== rpmG (Large ribosomal subunit protein bL33), Zymomonas mobilis [Q5NQY1] ==

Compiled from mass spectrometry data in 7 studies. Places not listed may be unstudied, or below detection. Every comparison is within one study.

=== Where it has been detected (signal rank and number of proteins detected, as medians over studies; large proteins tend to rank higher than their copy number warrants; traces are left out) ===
• cultured cells [rank 230 of 1500 (7 studies, 200 to 440)]

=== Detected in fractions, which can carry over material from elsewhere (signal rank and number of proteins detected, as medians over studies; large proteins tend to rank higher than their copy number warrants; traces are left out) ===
• cultured cells, culture medium [rank 300 of 1200 (1 study)]

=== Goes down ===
• cellobiose-adapted growth vs glucose growth [cell pellets of Zymomonas mobilis ZM4 expressing Caulobacter crescentus glycosyl hydrolase GH3]: 2.2x (n=3)
• cellobiose-adapted growth vs glucose growth [extracellular fraction (culture supernatant) of Zymomonas mobilis ZM4 expressing Caulobacter crescentus glycosyl hydrolase GH3]: 1.7x (n=3)
• aerobic vs anaerobic growth, rich medium, growth phase [Zymomonas mobilis ZM4 cells grown in rich medium with glucose]: 1.8x (n=3)
• aerobic vs anaerobic growth, rich medium, stationary phase [Zymomonas mobilis ZM4 cells grown in rich medium with glucose]: 1.5x (n=3)